# GRF8 14-3-3-like protein G-BOX factor 14 kappa, Arabidopsis thaliana

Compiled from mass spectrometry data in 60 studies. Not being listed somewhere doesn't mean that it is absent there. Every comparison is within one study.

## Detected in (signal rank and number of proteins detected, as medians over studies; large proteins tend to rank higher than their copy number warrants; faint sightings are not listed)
- dry seed; #110 of 2800 (1 study)
- seedling (Arabidopsis thaliana with Actinacidiphila cocklensis); #120 of 2400 (1 study)
- seedling (Arabidopsis thaliana with Actinacidiphila bryophytorum); #120 of 2400 (1 study)
- seed; #230 of 4400 (2 studies, 210 to 260)
- cultured cells; #270 of 3500 (3 studies, 250 to 530)
- root; #390 of 4800 (7 studies, 120 to 3100)
- cell suspension culture; #690 of 4800 (1 study)
- whole plant; #700 of 4600 (5 studies, 490 to 870)
- shoot; #710 of 4400 (5 studies, 570 to 2300)
- leaf epidermis (Arabidopsis thaliana with Fusarium graminearum); #660 of 3600 (1 study)
- seedling; #750 of 4000 (17 studies, middle half 570 to 1100)
- leaf; #700 of 2600 (10 studies, middle half 420 to 750)
- leaf epidermis; #850 of 3700 (1 study)
- rosette; #1000 of 2500 (5 studies, 230 to 2200)

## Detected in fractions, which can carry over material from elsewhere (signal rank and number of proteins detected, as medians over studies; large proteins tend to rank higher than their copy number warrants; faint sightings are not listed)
- hypocotyl, cytosol; #130 of 2900 (1 study)
- leaf, Golgi apparatus; #83 of 730 (1 study)
- hypocotyl, membranes; #120 of 910 (1 study)
- cotyledon, soluble fraction; #290 of 1800 (1 study)
- cell suspension culture, soluble fraction; #580 of 6000 (1 study)
- leaf, ammonium sulfate fraction; #350 of 1300 (1 study)
- leaf, apoplastic fluid; #370 of 1300 (1 study)
- seed, monosomes; #880 of 6300 (1 study)
- seed, polysomes; #1500 of 5300 (1 study)

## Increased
- 8 h high light vs normal light [leaves of 5-week-old Arabidopsis thaliana Col-0 plants]: 2.7× (n=4)
- Cvi-0 vs Col-0, imbibed seeds, monosomal fraction [seeds of Arabidopsis thaliana accession Cvi-0 vs seeds of Arabidopsis thaliana accession Col-0]: 1.8× (n=3)
- Cvi-0 vs Col-0, imbibed seeds, polysomal fraction [seeds of Arabidopsis thaliana accession Cvi-0 vs seeds of Arabidopsis thaliana accession Col-0]: 3.2× (n=3)
- carbon starvation vs control with carbon [Arabidopsis thaliana Col-0 plants]: 1.7× (n=4)
- carbon starvation vs control with carbon, in atg5 knockout [Arabidopsis thaliana plants]: 1.7× (n=4)
- carbon starvation vs control with carbon, in atg8 nine-gene mutant [Arabidopsis thaliana plants]: 1.6× (n=4)

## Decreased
- bpg2 mutant with heterozygous uS10c deletion vs wild type [3-day-old Arabidopsis thaliana seedlings]: 1.6× (n=3)
- var1-1 mutant vs wild type, under cold stress at 12 °C [whole Arabidopsis thaliana plants]: 1.8× (n=3)

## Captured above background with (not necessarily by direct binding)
- SWP73B-YFP pull-down vs YFP-only control [anti-GFP pull-downs from three-week-old Arabidopsis thaliana plants]: 2.4× (n=6)
- 3HA-mCherry-FD pull-down vs control pull-down [anti-HA pull-downs of nuclear extracts from Arabidopsis thaliana seedlings]: 93× (n=3)
- RGA-TurboID pull-down vs GFP-TurboID control [streptavidin pull-downs from Arabidopsis thaliana seedlings expressing RGA-TurboID vs streptavidin pull-downs from Arabidopsis thaliana seedlings expressing GFP-TurboID]: 2.3× (n=3)